**Liver lipids in mice after tamoxifen-induced whole-body deletion of Gclc versus floxed controls (positive-mode LC-MS)**

Gclc is the catalytic subunit of glutamate-cysteine ligase, the rate-limiting enzyme in glutathione synthesis. Mice carrying floxed Gclc, with or without a ubiquitous tamoxifen-inducible Cre (Rosa26-CreERT2), were all given tamoxifen for five days, and livers were collected about two weeks later. Lipids were extracted with chloroform:methanol and measured by reversed-phase LC-MS in positive ion mode.

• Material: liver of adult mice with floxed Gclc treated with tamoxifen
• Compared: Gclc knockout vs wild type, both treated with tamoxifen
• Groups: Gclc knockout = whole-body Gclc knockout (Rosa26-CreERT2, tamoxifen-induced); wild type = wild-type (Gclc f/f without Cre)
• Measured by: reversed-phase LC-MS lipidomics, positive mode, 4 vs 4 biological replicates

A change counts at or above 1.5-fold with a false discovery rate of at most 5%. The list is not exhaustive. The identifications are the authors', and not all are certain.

Of 336 compounds compared, 1 was higher and 2 lower in “Gclc knockout” than in “wild type”.

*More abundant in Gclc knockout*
Compound	Factor	Consistent replicates	q
CAR 18:3	2.6x	4/4	0.02

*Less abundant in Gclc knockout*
Molecule	Factor	Consistent replicates	q
PC O-32:0	1.8x	4/4	0.02
PC 32:0	1.5x	4/4	0.05

Few lipid species passed the strict test for a difference between genotypes. A polyunsaturated acylcarnitine was higher in the knockout, and a saturated phosphatidylcholine and its ether-linked counterpart were lower. The study included both sexes, so sex-related lipid variation may contribute to the spread within groups.